Glycerol-3-phosphate transporter (glpT) in Bacillus subtilis [P37948]

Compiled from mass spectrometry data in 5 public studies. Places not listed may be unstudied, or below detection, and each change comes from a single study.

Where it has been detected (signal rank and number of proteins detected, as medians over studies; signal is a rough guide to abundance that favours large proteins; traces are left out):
  cultured cells: no. 590 of 1700 (5 studies, 380 to 780)

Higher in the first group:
  rsbRA and rsbS stop codons with other stressosome component deletions vs wild type, untreated [Bacillus subtilis PY79 cells with stop codons in rsbRA and rsbS and deletion of other stressosome components vs Bacillus subtilis PY79 wild-type cells]: 1.7× (n=3)

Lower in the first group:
  3% ethanol (60 min) vs untreated [Bacillus subtilis PY79 wild-type cells]: 2.5× (n=3)
  3% ethanol (60 min) vs untreated, in stressosome deletion strain [Bacillus subtilis PY79 cells with clean deletion of rsbRA-rsbS and all other stressosome components]: 3.6× (n=3)
  3% ethanol (60 min) vs untreated, in rsbRA/rsbS stop-codon strain [Bacillus subtilis PY79 cells with stop codons in rsbRA and rsbS and deletion of other stressosome components]: 3.7× (n=3)
  60 min at 54 °C vs before heat shock, wild type [Bacillus subtilis cultures grown in LB medium at 37 °C]: 2.6× (n=3)